Gallus gallus GTPBP4, Nucleolar GTP-binding protein 1 [Q5ZM18]

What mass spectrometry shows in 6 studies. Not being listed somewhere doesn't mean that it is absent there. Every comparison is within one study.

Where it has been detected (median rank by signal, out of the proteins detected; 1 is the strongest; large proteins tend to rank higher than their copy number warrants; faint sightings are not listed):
midbrain | #420 of 5800 (1 study)
bursa of Fabricius (Gallus gallus with Reticuloendotheliosis virus) | #620 of 5600 (1 study)
DT40 cells | #780 of 5100 (2 studies, 620 to 950)
chondrogenic micromass culture | #1000 of 5900 (1 study)
liver | #2800 of 5300 (1 study)

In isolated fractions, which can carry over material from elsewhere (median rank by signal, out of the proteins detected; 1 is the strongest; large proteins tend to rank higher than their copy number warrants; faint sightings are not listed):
DT40 cells, chromatin | #95 of 4200 (1 study)

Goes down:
day 15 vs day 1 of chondrogenic culture, in chondrogenic micromass cultures from chicken embryonic limb bud chondroprogenitor cells: 1.6x (n=3)
day 6 vs day 1 of chondrogenic culture, in chondrogenic micromass cultures from chicken embryonic limb bud chondroprogenitor cells: 1.7x (n=3)